## Embryonic versus adult female mouse cerebrospinal fluid: polar metabolites in fresh samples

Fresh cerebrospinal fluid from CD-1 embryos at embryonic day 14.5, each sample a litter pool, was compared with fresh cisterna magna CSF from adult female mice. Polar metabolites were measured with a targeted HILIC LC-MS panel. Embryonic CSF is produced while the brain is still forming, and its makeup differs markedly from the adult fluid.

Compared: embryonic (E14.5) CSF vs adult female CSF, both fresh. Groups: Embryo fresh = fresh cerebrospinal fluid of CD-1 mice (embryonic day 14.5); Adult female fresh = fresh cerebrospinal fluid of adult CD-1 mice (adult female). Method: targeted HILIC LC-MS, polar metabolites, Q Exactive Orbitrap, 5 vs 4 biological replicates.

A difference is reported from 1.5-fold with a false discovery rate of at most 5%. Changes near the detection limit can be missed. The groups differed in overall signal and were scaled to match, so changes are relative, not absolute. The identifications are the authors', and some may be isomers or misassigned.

Of 94 compounds compared, 17 were higher and 23 lower in “Embryo fresh” than in “Adult female fresh”.

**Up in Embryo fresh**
CAR 4:0: 24x, 5/5 agree; CAR 2:0: 15x, 5/5 agree; CAR 3:0: 14x, 5/5 agree; UMP: 13x, 5/5 agree; Kynurenine: 12x, 5/5 agree; Pipecolic acid: 9.1x, 5/5 agree; Ureidosuccinic acid: 9.1x, 5/5 agree; gamma-Glutamylalanine: 7x, 5/5 agree; Carnitine: 6.9x, 5/5 agree; Cystine: 4x, 5/5 agree; AMP: 3.9x, 5/5 agree; Pantothenic acid: 3.3x, 5/5 agree; Tryptophan: 2x, 5/5 agree; Lysine: 1.9x, 5/5 agree; S-Adenosylmethionine: 1.9x, 5/5 agree; Methionine: 1.7x, 5/5 agree.

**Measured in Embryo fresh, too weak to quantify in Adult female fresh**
Dimethylglycine: 5/5 replicates.

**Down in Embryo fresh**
N-Acetylglutamine: 38x, 5/5 agree; Phosphocreatine: 18x, 5/5 agree; Argininosuccinic acid: 9.6x, 5/5 agree; Glutamine: 8.5x, 5/5 agree; Mevalonic acid: 8.3x, 5/5 agree; Nicotinamide: 7.7x, 5/5 agree; myo-Inositol: 5x, 5/5 agree; Glycerol 3-phosphate: 4.8x, 5/5 agree; Glucose 6-phosphate: 4.4x, 5/5 agree; N-Formylmethionine: 3.2x, 5/5 agree; 3-Ureidopropionic acid: 2.9x, 5/5 agree; Threonine: 2.7x, 5/5 agree; 3-Hydroxyisobutyric acid: 2.7x, 5/5 agree; N-alpha-Acetyllysine: 2.5x, 5/5 agree; Thymidine: 2.5x, 5/5 agree; Phosphoethanolamine: 2.4x, 5/5 agree; Allantoin: 2.4x, 5/5 agree; 1-Methylnicotinamide: 2.4x, 5/5 agree; Creatine: 2.3x, 5/5 agree; 3-Hydroxybutyric acid: 2.3x, 5/5 agree; Glutathione disulfide: 2.2x, 5/5 agree; Deoxycytidine: 2.1x, 5/5 agree; Thymine: 2x, 5/5 agree.

Carnitine and its acetyl, propionyl and butyryl esters are much higher in embryonic CSF, as is kynurenine, a product of tryptophan breakdown. Adult CSF instead has far more N-acetylglutamine, phosphocreatine, glutamine and mevalonic acid. Because embryonic samples pool whole litters, they mix both sexes.